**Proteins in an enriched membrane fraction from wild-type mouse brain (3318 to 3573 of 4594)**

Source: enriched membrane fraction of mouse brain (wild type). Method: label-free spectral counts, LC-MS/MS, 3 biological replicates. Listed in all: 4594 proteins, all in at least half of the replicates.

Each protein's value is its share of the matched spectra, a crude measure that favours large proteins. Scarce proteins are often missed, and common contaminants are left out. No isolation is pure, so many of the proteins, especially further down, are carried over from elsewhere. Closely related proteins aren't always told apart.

Rank,Symbol,Accession,Name,Share (ppm),Found in
3318,Epb41l1,Q9Z2H5,Band 4.1-like protein 1,45,3/3
3319,Nt5m,Q8VCE6,"5'(3')-deoxyribonucleotidase, mitochondrial",45,3/3
3320,Washc2,Q6PGL7,WASH complex subunit 2,45,2/3
3321,Cnnm4,Q69ZF7,Metal transporter CNNM4,45,3/3
3322,Zfpl1,Q9DB43,Zinc finger protein-like 1,45,3/3
3323,Mrpl11,Q9CQF0,Large ribosomal subunit protein uL11m,45,3/3
3324,Csnk1g2,Q8BVP5,Casein kinase I isoform gamma-2,45,3/3
3325,Celf4,Q7TSY6,CUGBP Elav-like family member 4,45,3/3
3326,Nisch,Q80TM9,Nischarin,45,3/3
3327,Plgrkt,Q9D3P8,Plasminogen receptor (KT),45,3/3
3328,Vangl2,P84889,Vang-like protein 2,45,3/3
3329,Copg2,D4ABY2,Coatomer subunit gamma-2,45,3/3
3330,Surf1,P09925,Surfeit locus protein 1,45,3/3
3331,Cnot9,Q5PQL2,CCR4-NOT transcription complex subunit 9,45,3/3
3332,Rae1,Q3SWS8,mRNA export factor,45,3/3
3333,Lingo3,Q6GQU6,Leucine-rich repeat and immunoglobulin-like domain-containing nogo receptor-interacting protein 3,45,3/3
3334,Decr2,Q9WV68,"Peroxisomal 2,4-dienoyl-CoA reductase [(3E)-enoyl-CoA-producing]",45,3/3
3335,Man2c1,Q91W89,Alpha-mannosidase 2C1,45,3/3
3336,Shfl,Q8CAK3,Shiftless antiviral inhibitor of ribosomal frameshifting protein homolog,45,3/3
3337,Fgg,Q8VCM7,Fibrinogen gamma chain,45,2/3
3338,Stx3,Q08849,Syntaxin-3,45,3/3
3339,Coq9,Q8K1Z0,"Ubiquinone biosynthesis protein COQ9, mitochondrial",41,3/3
3340,Tmem62,Q8BXJ9,Transmembrane protein 62,41,3/3
3341,Sash1,P59808,SAM and SH3 domain-containing protein 1,41,3/3
3342,Chrm3,Q9ERZ3,Muscarinic acetylcholine receptor M3,41,3/3
3343,Arl6,O88848,ADP-ribosylation factor-like protein 6,41,3/3
3344,Gorasp2,Q99JX3,Golgi reassembly-stacking protein 2,41,3/3
3345,Akr1b8,P45377,Aldose reductase-related protein 2,41,3/3
3346,Grk3,P26819,G protein-coupled receptor kinase 3,41,3/3
3347,Ndufaf4,Q9D1H6,NADH dehydrogenase [ubiquinone] 1 alpha subcomplex assembly factor 4,41,3/3
3348,Fam20b,Q8VCS3,Glycosaminoglycan xylosylkinase,41,3/3
3349,Matk,P41242,Megakaryocyte-associated tyrosine-protein kinase,41,3/3
3350,Hnrnpa0,Q9CX86,Heterogeneous nuclear ribonucleoprotein A0,41,3/3
3351,Hap1,O35668,Huntingtin-associated protein 1,41,3/3
3352,ERGIC2,Q96RQ1,Endoplasmic reticulum-Golgi intermediate compartment protein 2,41,3/3
3353,Uqcc2,B5DFN3,Ubiquinol-cytochrome-c reductase complex assembly factor 2,41,3/3
3354,Brox,Q4V8K5,BRO1 domain-containing protein BROX,41,3/3
3355,NF2,P35240,Merlin,41,3/3
3356,Zer1,Q80ZJ6,Protein zer-1 homolog,41,3/3
3357,Fut9,O88819,4-galactosyl-N-acetylglucosaminide 3-alpha-L-fucosyltransferase 9,41,3/3
3358,Vkorc1l1,Q6TEK3,Vitamin K epoxide reductase complex subunit 1-like protein 1,41,3/3
3359,Gys1,Q9Z1E4,"Glycogen [starch] synthase, muscle",41,3/3
3360,Tmem175,Q9CXY1,Endosomal/lysosomal proton channel TMEM175,41,3/3
3361,Tmem19,Q91W52,Transmembrane protein 19,41,3/3
3362,Derl1,Q99J56,Derlin-1,41,3/3
3363,Pofut2,Q8VHI3,GDP-fucose protein O-fucosyltransferase 2,41,3/3
3364,Bcl2l1,Q64373,Bcl-2-like protein 1,41,3/3
3365,Pithd1,Q8BWR2,PITH domain-containing protein 1,41,3/3
3366,Casd1,Q7TN73,N-acetylneuraminate (7)9-O-acetyltransferase,41,3/3
3367,Pfdn5,Q9WU28,Prefoldin subunit 5,41,3/3
3368,Rexo2,Q5U1X1,"Oligoribonuclease, mitochondrial",41,3/3
3369,Syt13,Q9EQT6,Synaptotagmin-13,41,3/3
3370,H3-5/H3-3a,P02301,Histone H3.3C,41,3/3
3371,Mms19,Q9D071,MMS19 nucleotide excision repair protein homolog,41,3/3
3372,Sec13,Q9D1M0,Protein SEC13 homolog,41,3/3
3373,Mrpl21,Q9D1N9,Large ribosomal subunit protein bL21m,41,3/3
3374,Tmem11,B0BN86,"Transmembrane protein 11, mitochondrial",41,3/3
3375,HMGB1,P09429,High mobility group protein B1,41,3/3
3376,Fzd2,Q08464,Frizzled-2,41,3/3
3377,Ajap1,A2ALI5,Adherens junction-associated protein 1,41,3/3
3378,Plpp4,Q0VBU9,Phospholipid phosphatase 4,41,3/3
3379,Spns1,Q2YDU8,Protein spinster homolog 1,41,3/3
3380,Doc2a,P70611,Double C2-like domain-containing protein alpha,41,3/3
3381,Nrdc,P47245,Nardilysin,41,3/3
3382,Map1lc3b,Q62625,Microtubule-associated protein 1 light chain 3 beta,41,2/3
3383,Iqcb1,Q8BP00,IQ calmodulin-binding motif-containing protein 1,41,3/3
3384,Tigar,Q8BZA9,"Fructose-2,6-bisphosphatase TIGAR",41,3/3
3385,Zfyve27,Q3TXX3,Protrudin,41,3/3
3386,Rasgrp2,Q9QUG9,RAS guanyl-releasing protein 2,41,3/3
3387,Gabrb1,P15431,Gamma-aminobutyric acid receptor subunit beta-1,41,3/3
3388,Mindy1,Q5BJQ2,Ubiquitin carboxyl-terminal hydrolase MINDY-1,41,3/3
3389,Lypla1,P70470,Acyl-protein thioesterase 1,41,3/3
3390,CACNG7,P62955,Voltage-dependent calcium channel gamma-7 subunit,41,3/3
3391,Serinc1,Q9QZI8,Serine incorporator 1,41,3/3
3392,Eif3h,Q6P9U8,Eukaryotic translation initiation factor 3 subunit H,41,3/3
3393,Mrps6,P58064,Small ribosomal subunit protein bS6m,41,3/3
3394,Rims3,Q80U57,Regulating synaptic membrane exocytosis protein 3,41,3/3
3395,Scyl1,Q9EQC5,N-terminal kinase-like protein,41,3/3
3396,Kcnip2,Q9JJ69,A-type potassium channel modulatory protein KCNIP2,41,3/3
3397,Slc25a24,Q8BMD8,Mitochondrial adenyl nucleotide antiporter SLC25A24,41,3/3
3398,Rap2c,Q8BU31,Ras-related protein Rap-2c,41,3/3
3399,Vamp3,P63024,Vesicle-associated membrane protein 3,41,3/3
3400,Mmgt1,B5DF51,ER membrane protein complex subunit 5,41,3/3
3401,Xpnpep3,B7ZMP1,Xaa-Pro aminopeptidase 3,41,3/3
3402,Strip2,Q8C9H6,Striatin-interacting proteins 2,41,3/3
3403,PAK2,Q13177,Serine/threonine-protein kinase PAK 2,41,3/3
3404,Vps36,P0C0A2,Vacuolar protein-sorting-associated protein 36,41,3/3
3405,Pmm1,O35621,Phosphomannomutase 1,41,3/3
3406,Arsb,P50429,Arylsulfatase B,41,3/3
3407,Tcp11l1,Q8BTG3,T-complex protein 11-like protein 1,41,3/3
3408,D17h6s53e,Q9Z1R4,Uncharacterized protein C6orf47 homolog,41,3/3
3409,Crot,Q9DC50,Peroxisomal carnitine O-octanoyltransferase,41,3/3
3410,Acyp1,P56376,Acylphosphatase-1,41,3/3
3411,KRAS,P01116,GTPase KRas,41,3/3
3412,Stx18,Q8VDS8,Syntaxin-18,41,3/3
3413,Metap2,O08663,Methionine aminopeptidase 2,41,3/3
3414,Vars2,Q3U2A8,"Valine--tRNA ligase, mitochondrial",41,3/3
3415,Bag2,Q91YN9,BAG family molecular chaperone regulator 2,41,3/3
3416,Mpv17,P19258,Mitochondrial inner membrane protein Mpv17,41,3/3
3417,Kirrel2,Q7TSU7,Kin of IRRE-like protein 2,41,3/3
3418,Hnrnpc,G3V9R8,Heterogeneous nuclear ribonucleoprotein C,41,3/3
3419,Fundc1,Q5BJS4,FUN14 domain-containing protein 1,41,3/3
3420,Cdh7,Q8BM92,Cadherin-7,41,3/3
3421,Wipf3,P0C7L0,WAS/WASL-interacting protein family member 3,41,3/3
3422,Get1,Q8K0D7,Guided entry of tail-anchored proteins factor 1,41,3/3
3423,Q8K207,Q8K207,Uncharacterized protein C1orf21 homolog,41,3/3
3424,Bles03,Q566Q8,UPF0696 protein C11orf68 homolog,41,3/3
3425,Gmppa,Q5XIC1,Mannose-1-phosphate guanylyltransferase regulatory subunit alpha,41,3/3
3426,DCUN1D1,Q96GG9,DCN1-like protein 1,41,3/3
3427,Dars2,Q8BIP0,"Aspartate--tRNA ligase, mitochondrial",41,3/3
3428,KPNA4,O00629,Importin subunit alpha-3,41,3/3
3429,Ufc1,Q9CR09,Ubiquitin-fold modifier-conjugating enzyme 1,41,3/3
3430,Mtatp8,P03930,ATP synthase F(0) complex subunit 8,41,3/3
3431,Serinc3,Q9QZI9,Serine incorporator 3,41,3/3
3432,Slc43a2,Q8CGA3,Large neutral amino acids transporter small subunit 4,41,3/3
3433,Bmerb1,Q5FVJ5,bMERB domain-containing protein 1,41,3/3
3434,S100a16,Q9D708,Protein S100-A16,41,3/3
3435,YTHDF3,Q7Z739,YTH domain-containing family protein 3,41,3/3
3436,TMEM47,Q9BQJ4,Transmembrane protein 47,41,3/3
3437,Gjb6,P70689,Gap junction beta-6 protein,41,3/3
3438,Itpa,D3ZW55,Inosine triphosphate pyrophosphatase,41,3/3
3439,Stk11,D4AE59,Serine/threonine-protein kinase STK11,41,3/3
3440,Atp11c,Q9QZW0,Phospholipid-transporting ATPase 11C,41,3/3
3441,Eif5b,B2GUV7,Eukaryotic translation initiation factor 5B,41,3/3
3442,Adck5,Q80V03,Uncharacterized aarF domain-containing protein kinase 5,41,3/3
3443,Cpne9,Q1RLL3,Copine-9,41,3/3
3444,Tmed3,Q6AY25,Transmembrane emp24 domain-containing protein 3,41,3/3
3445,Timm17b,Q9Z0V7,Mitochondrial import inner membrane translocase subunit Tim17-B,41,3/3
3446,Npr2,P16067,Atrial natriuretic peptide receptor 2,41,3/3
3447,Pde4a,O89084,"3',5'-cyclic-AMP phosphodiesterase 4A",41,3/3
3448,Ptgds,O09114,Prostaglandin-H2 D-isomerase,41,3/3
3449,Tmpo,Q61029,"Lamina-associated polypeptide 2, isoforms beta/delta/epsilon/gamma",41,3/3
3450,Clgn,P52194,Calmegin,41,3/3
3451,Hycc1,Q6P9N1,Hyccin,41,3/3
3452,Commd3,Q63829,COMM domain-containing protein 3,41,3/3
3453,Cnot10,Q5XIA4,CCR4-NOT transcription complex subunit 10,41,3/3
3454,Tm7sf2,Q71KT5,Delta(14)-sterol reductase TM7SF2,41,3/3
3455,Slitrk3,Q810B9,SLIT and NTRK-like protein 3,41,3/3
3456,Pip5k1a,D3ZSI8,Phosphatidylinositol 4-phosphate 5-kinase type-1 alpha,41,3/3
3457,Ednrb,P48302,Endothelin receptor type B,41,3/3
3458,Fmo1,P50285,Flavin-containing monooxygenase 1,41,3/3
3459,Celf1,P28659,CUGBP Elav-like family member 1,41,3/3
3460,Slc8a3,S4R2P9,Sodium/calcium exchanger 3,41,3/3
3461,Abhd13,Q80UX8,Protein ABHD13,41,3/3
3462,Ppm1b,P36993,Protein phosphatase 1B,41,3/3
3463,Mtmr9,Q9Z2D0,Myotubularin-related protein 9,37,3/3
3464,Dhcr24,Q5BQE6,Delta(24)-sterol reductase,37,2/3
3465,Tnpo2,Q99LG2,Transportin-2,37,3/3
3466,Atg3,Q6AZ50,Ubiquitin-like-conjugating enzyme ATG3,37,3/3
3467,Arfip2,Q6AY65,Arfaptin-2,37,3/3
3468,Dnm1,P39053,Dynamin-1,37,2/3
3469,Hacl1,Q9QXE0,2-hydroxyacyl-CoA lyase 1,37,3/3
3470,Tuba8,Q9JJZ2,Tubulin alpha-8 chain,37,3/3
3471,Kcnab3,P97382,Voltage-gated potassium channel subunit beta-3,37,3/3
3472,Steap3,Q8CI59,Metalloreductase STEAP3,37,3/3
3473,Gyg1,Q9R062,Glycogenin-1,37,3/3
3474,Phpt1,Q9DAK9,14 kDa phosphohistidine phosphatase,37,3/3
3475,Iscu,Q9D7P6,Iron-sulfur cluster assembly enzyme ISCU,37,3/3
3476,Degs1,O09005,Sphingolipid delta(4)-desaturase DES1,37,3/3
3477,Nae1,Q8VBW6,NEDD8-activating enzyme E1 regulatory subunit,37,3/3
3478,Mtif2,Q91YJ5,"Translation initiation factor IF-2, mitochondrial",37,3/3
3479,Trnt1,Q8K1J6,"CCA tRNA nucleotidyltransferase 1, mitochondrial",37,3/3
3480,ACP1,P24666,Low molecular weight phosphotyrosine protein phosphatase,37,3/3
3481,Ptprk,P35822,Receptor-type tyrosine-protein phosphatase kappa,37,3/3
3482,Wdr77,Q99J09,Methylosome protein WDR77,37,3/3
3483,Carm1,Q4AE70,Histone-arginine methyltransferase CARM1,37,3/3
3484,Mrps35,Q8BJZ4,Small ribosomal subunit protein mS35,37,3/3
3485,Nudt16l1,Q8VHN8,Tudor-interacting repair regulator protein,37,3/3
3486,Kcnc4,Q63734,Voltage-gated potassium channel KCNC4,37,3/3
3487,Snx30,Q8CE50,Sorting nexin-30,37,3/3
3488,Spryd4,Q4FZT8,SPRY domain-containing protein 4,37,3/3
3489,Mrpl47,Q8K2Y7,Large ribosomal subunit protein uL29m,37,3/3
3490,Trappc2l,B2RYU6,Trafficking protein particle complex subunit 2-like protein,37,3/3
3491,Fam91a1,Q3UVG3,Protein FAM91A1,37,3/3
3492,EIF3D,O15371,Eukaryotic translation initiation factor 3 subunit D,37,3/3
3493,Slc18a3,O35304,Vesicular acetylcholine transporter,37,3/3
3494,Sdc4,O35988,Syndecan-4,37,3/3
3495,MAN1A2,O60476,"Mannosyl-oligosaccharide 1,2-alpha-mannosidase IB",37,3/3
3496,Slc15a2,Q9ES07,Solute carrier family 15 member 2,37,3/3
3497,Gfer,P56213,FAD-linked sulfhydryl oxidase ALR,37,3/3
3498,Ecel1,Q9JMI0,Endothelin-converting enzyme-like 1,37,3/3
3499,PUM1,Q14671,Pumilio homolog 1,37,3/3
3500,Katnal1,Q5XIK7,Katanin p60 ATPase-containing subunit A-like 1,37,3/3
3501,Ier3ip1,Q9CR20,Immediate early response 3-interacting protein 1,37,3/3
3502,Kiaa1671,Q8BRV5,Uncharacterized protein KIAA1671,37,3/3
3503,Rcc2,Q8BK67,Protein RCC2,37,3/3
3504,Tmem9b,Q9JJR8,Transmembrane protein 9B,37,3/3
3505,Mrps18b,Q99N84,Small ribosomal subunit protein mS40,37,3/3
3506,Vma22,Q8VE99,Vacuolar ATPase assembly protein VMA22,37,3/3
3507,EIF5,P55010,Eukaryotic translation initiation factor 5,37,3/3
3508,Tub,O88808,Tubby protein homolog,37,3/3
3509,Zyg11b,Q3UFS0,Protein zyg-11 homolog B,37,3/3
3510,Nt5c2,Q3V1L4,Cytosolic purine 5'-nucleotidase,37,3/3
3511,Stmn2,P55821,Stathmin-2,37,3/3
3512,Ferry3,Q91YN0,FERRY endosomal RAB5 effector complex subunit 3,37,3/3
3513,Vps8,Q0P5W1,Vacuolar protein sorting-associated protein 8 homolog,37,3/3
3514,Mrpl24,Q66H47,Large ribosomal subunit protein uL24m,37,3/3
3515,Kcnj11,P70673,ATP-sensitive inward rectifier potassium channel 11,37,3/3
3516,Itgb5,O70309,Integrin beta-5,37,3/3
3517,WDR82,Q6UXN9,WD repeat-containing protein 82,37,3/3
3518,Cux1,P70403,Protein CASP,37,3/3
3519,Dolk,Q8R2Y3,Dolichol kinase,37,3/3
3520,Gclm,O09172,Glutamate--cysteine ligase regulatory subunit,37,3/3
3521,Txndc15,Q6P6J9,Thioredoxin domain-containing protein 15,37,3/3
3522,Edc3,Q8K2D3,Enhancer of mRNA-decapping protein 3,37,3/3
3523,Trappc2b,D3ZVF4,Trafficking protein particle complex subunit 2B,37,3/3
3524,Gsg1l,D3Z7H4,Germ cell-specific gene 1-like protein,37,3/3
3525,Gria1,P23818,Glutamate receptor 1,37,3/3
3526,Rnf170,Q8CBG9,E3 ubiquitin-protein ligase RNF170,37,3/3
3527,Mrpl38,Q8K2M0,Large ribosomal subunit protein mL38,37,3/3
3528,Q9CPS8,Q9CPS8,Small membrane A-kinase anchor protein,37,3/3
3529,Prrc2a,Q7TSC1,Protein PRRC2A,37,3/3
3530,Glrx5,Q80Y14,"Glutaredoxin-related protein 5, mitochondrial",37,3/3
3531,Slc5a7,Q8BGY9,High affinity choline transporter 1,37,3/3
3532,Rbbp9,O88851,Serine hydrolase RBBP9,37,3/3
3533,Oscp1,Q8BHW2,Protein OSCP1,37,3/3
3534,Mrpl41,Q5BJX1,Large ribosomal subunit protein mL41,37,3/3
3535,Fkbp1b,Q9Z2I2,Peptidyl-prolyl cis-trans isomerase FKBP1B,37,3/3
3536,Slc16a7,O70451,Monocarboxylate transporter 2,37,3/3
3537,DCTN6,O00399,Dynactin subunit 6,37,3/3
3538,Elovl4,Q9EQC4,Very long chain fatty acid elongase 4,37,3/3
3539,Erg28,Q9ERY9,Ergosterol biosynthetic protein 28 homolog,37,3/3
3540,Aifm2,Q8BUE4,Ferroptosis suppressor protein 1,37,3/3
3541,Gfod1,Q3UHD2,Glucose-fructose oxidoreductase domain-containing protein 1,37,3/3
3542,Gmpr2,Q99L27,GMP reductase 2,37,3/3
3543,Slc25a36,Q922G0,Solute carrier family 25 member 36,37,3/3
3544,KDELR1,P24390,ER lumen protein-retaining receptor 1,37,3/3
3545,Arpc3,Q9JM76,Actin-related protein 2/3 complex subunit 3,37,3/3
3546,Fga,E9PV24,Fibrinogen alpha chain,37,3/3
3547,Alyref,O08583,THO complex subunit 4,37,3/3
3548,NACA,E9PAV3,"Nascent polypeptide-associated complex subunit alpha, muscle-specific form",37,3/3
3549,CLINT1,Q14677,Clathrin interactor 1,37,3/3
3550,Mtmr6,A0A0G2JXT6,"Phosphatidylinositol-3,5-bisphosphate 3-phosphatase MTMR6",37,3/3
3551,Frs3,Q91WJ0,Fibroblast growth factor receptor substrate 3,37,3/3
3552,Lhfpl4,Q5U4E0,LHFPL tetraspan subfamily member 4 protein,37,3/3
3553,Commd2,Q8BXC6,COMM domain-containing protein 2,37,3/3
3554,P2rx7,Q9Z1M0,P2X purinoceptor 7,37,3/3
3555,Dguok,Q9QX60,"Deoxyguanosine kinase, mitochondrial",37,3/3
3556,Abhd14b,Q8VCR7,Putative protein-lysine deacylase ABHD14B,37,3/3
3557,Uchl3,Q9JKB1,Ubiquitin carboxyl-terminal hydrolase isozyme L3,37,3/3
3558,Vma21,Q78T54,Vacuolar ATPase assembly integral membrane protein Vma21,37,3/3
3559,Pkn1,P70268,Serine/threonine-protein kinase N1,37,3/3
3560,Pxmp2,P42925,Peroxisomal membrane protein 2,37,3/3
3561,NOS1AP,O75052,Carboxyl-terminal PDZ ligand of neuronal nitric oxide synthase protein,37,3/3
3562,Ca11,O70354,Carbonic anhydrase-related protein 11,37,3/3
3563,Cd151,O35566,CD151 antigen,37,3/3
3564,Selenom,Q8VHC3,Selenoprotein M,37,3/3
3565,Rspry1,Q8BVR6,RING finger and SPRY domain-containing protein 1,37,3/3
3566,Pick1,Q62083,PRKCA-binding protein,37,3/3
3567,Cdh4,P39038,Cadherin-4,37,3/3
3568,Rpl22l1,Q9D7S7,Ribosomal protein eL22-like 1,37,3/3
3569,Unc79,Q0KK59,Protein unc-79 homolog,37,3/3
3570,Jagn1,Q4KM64,Protein jagunal homolog 1,37,3/3
3571,Anxa4,P97429,Annexin A4,37,3/3
3572,Mrpl19,Q9D338,Large ribosomal subunit protein bL19m,37,3/3
3573,Kcnn2,P58390,Small conductance calcium-activated potassium channel protein 2,37,3/3